## Leaf proteome of cytokinin-overproducing (DEX:IPT) Arabidopsis after cold under low light versus warm standard-light controls

These plants carry the Agrobacterium isopentenyl transferase gene (ipt), which catalyses the first step of cytokinin synthesis, under a dexamethasone-inducible promoter, so induction raises cytokinin levels. Induced plants held at 5 °C under dim light (20 µmol m-2 s-1) for seven days were compared with induced plants kept at 20 °C under standard light. Both temperature and light intensity differ between the groups.

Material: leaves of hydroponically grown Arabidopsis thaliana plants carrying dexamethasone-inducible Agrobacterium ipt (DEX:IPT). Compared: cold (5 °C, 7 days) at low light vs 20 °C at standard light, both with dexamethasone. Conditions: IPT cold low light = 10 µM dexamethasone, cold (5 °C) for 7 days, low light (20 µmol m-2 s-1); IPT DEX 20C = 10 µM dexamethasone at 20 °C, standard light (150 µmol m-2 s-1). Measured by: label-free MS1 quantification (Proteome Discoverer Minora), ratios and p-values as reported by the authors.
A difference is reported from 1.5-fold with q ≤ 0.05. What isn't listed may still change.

Of 1306 proteins compared, 34 were higher and 43 lower in “IPT cold low light” than in “IPT DEX 20C”.

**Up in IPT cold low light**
gene name	protein name	factor
At1g42960	Inner membrane localized protein	10x
PNP1	Polyribonucleotide nucleotidyltransferase 1, chloroplastic	6.4x
RPL17B	Large ribosomal subunit protein uL22y	5.3x
PPI1	Proton pump-interactor 1	4.8x
RPS20B	Small ribosomal subunit protein uS10y	4.3x
LTP5	Non-specific lipid-transfer protein 5	3.8x
FKFBP	6-phosphofructo-2-kinase/fructose-2,6-bisphosphatase	3.3x
At5g66720	Probable protein phosphatase 2C 80	3.3x
PDF2.2	Defensin-like protein 2	3.3x
At4g09040	Uncharacterized protein AT4g09040	3.3x
RPS12C	Small ribosomal subunit protein eS12y	3.3x
At1g54220	Dihydrolipoyllysine-residue acetyltransferase component 3 of pyruvate dehydrogenase complex, mitochondrial	3.1x
AT2G37620.1		3x
BFRUCT4	Acid beta-fructofuranosidase 4, vacuolar	3x
PHOT1	Phototropin-1	3x
MPH1	Protein MAINTENANCE OF PSII UNDER HIGH LIGHT 1	3x
FLU	Protein FLUORESCENT IN BLUE LIGHT, chloroplastic	2.9x
COR15B	Protein COLD-REGULATED 15B, chloroplastic	2.8x
AT4G39960.2		2.8x
NRS/ER	Bifunctional dTDP-4-dehydrorhamnose 3,5-epimerase/dTDP-4-dehydrorhamnose reductase	2.8x
CML13	Probable calcium-binding protein CML13	2.7x
P5CSA	Delta-1-pyrroline-5-carboxylate synthase A	2.6x
GSTL3	Glutathione S-transferase L3	2.6x
At2g21620	(thale cress) hypothetical protein	2.5x
CCT6A	T-complex protein 1 subunit zeta 1	2.4x
At3g56290	GATA-type transcription activator N-terminal domain-containing protein	2.4x
CHLI2	Magnesium-chelatase subunit ChlI-2, chloroplastic	2.4x
DTC	Mitochondrial dicarboxylate/tricarboxylate transporter DTC	2.3x
RD19A	Cysteine protease RD19A	2.3x
At1g71950	Inhibitor I9 domain-containing protein	2.3x
At3g52300	ATP synthase subunit d, mitochondrial	2.2x
PSAT2	Phosphoserine aminotransferase 2, chloroplastic	2.2x
MSRB1	Peptide methionine sulfoxide reductase B1, chloroplastic	2.2x
RD29A	Low-temperature-induced 78 kDa protein	2.1x

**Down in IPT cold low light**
gene	description	factor
At3g13860	Chaperonin CPN60-like 2, mitochondrial	8.8x
POLA	DNA polymerase alpha catalytic subunit	8.3x
XYLA	Xylose isomerase	8.1x
CYOP	Probable cytosolic oligopeptidase A	7.5x
FER1	Ferritin-1, chloroplastic	7.2x
FAH	Fumarylacetoacetase	5.9x
RHM2	Trifunctional UDP-glucose 4,6-dehydratase/UDP-4-keto-6-deoxy-D-glucose 3,5-epimerase/UDP-4-keto-L-rhamnose-reductase RHM2	5.8x
CYP26-2	Peptidyl-prolyl cis-trans isomerase CYP26-2, chloroplastic	5.5x
BAM3	Beta-amylase 3, chloroplastic	5x
At5g13030	Selenoprotein O	4.6x
RPL39A	Large ribosomal subunit protein eL39z/eL39x	4x
PGRL1A	PGR5-like protein 1A, chloroplastic	3.9x
PAT1	Anthranilate phosphoribosyltransferase, chloroplastic	3.6x
ZEP	Zeaxanthin epoxidase, chloroplastic	3.6x
ISPF	2-C-methyl-D-erythritol 2,4-cyclodiphosphate synthase, chloroplastic	3.4x
DJ1A	Protein DJ-1 homolog A	3.1x
At4g29120	Probable 3-hydroxyisobutyrate dehydrogenase-like 1, mitochondrial	3x
AT4G29520.1		3x
CSD2	Superoxide dismutase [Cu-Zn] 2, chloroplastic	2.9x
CCT5	T-complex protein 1 subunit epsilon	2.8x
SOX	Sulfite oxidase	2.7x
At5g52970	Thylakoid lumenal 15.0 kDa protein 2, chloroplastic	2.7x
PFP-BETA2	Pyrophosphate--fructose 6-phosphate 1-phosphotransferase subunit beta 2	2.6x
At1g75040	Pathogenesis-related protein 5	2.4x
At5g08530	NADH dehydrogenase [ubiquinone] flavoprotein 1, mitochondrial	2.3x
At2g14610	Pathogenesis-related protein 1	2.3x
SCPL8	Serine carboxypeptidase-like 8	2.3x
EIF4B2	Eukaryotic translation initiation factor 4B2	2.2x
NRP1	Nodulin-related protein 1	2.2x
FQR1	NAD(P)H dehydrogenase (quinone) FQR1	2.2x
DRP2B	Dynamin-2B	2.2x
UXS4	UDP-glucuronic acid decarboxylase 4	2.1x
GSTF7	Glutathione S-transferase F7	2.1x
At5g47190	Large ribosomal subunit protein bL19cy	2.1x
PSAL	Photosystem I reaction center subunit XI, chloroplastic	1.9x
NAD-ME2	NAD-dependent malic enzyme 2, mitochondrial	1.9x
CRT3	Calreticulin-3	1.9x
At5g11770	NADH dehydrogenase [ubiquinone] iron-sulfur protein 7, mitochondrial	1.9x
CORI3	Cystine lyase CORI3	1.9x
BG2	Glucan endo-1,3-beta-glucosidase, acidic isoform	1.8x
ALDH5F1	Succinate-semialdehyde dehydrogenase, mitochondrial	1.8x
RPT2B	26S proteasome regulatory subunit 4 homolog B	1.8x
RBCS-1B	Ribulose bisphosphate carboxylase small subunit 1B, chloroplastic	1.8x

COR15B and the proline-synthesis enzyme P5CS1 (P5CSA) are raised, both typical of cold acclimation. Zeaxanthin epoxidase, PGR5-like protein 1A, chloroplast beta-amylase 3 and ferritin-1 are among the proteins that decrease.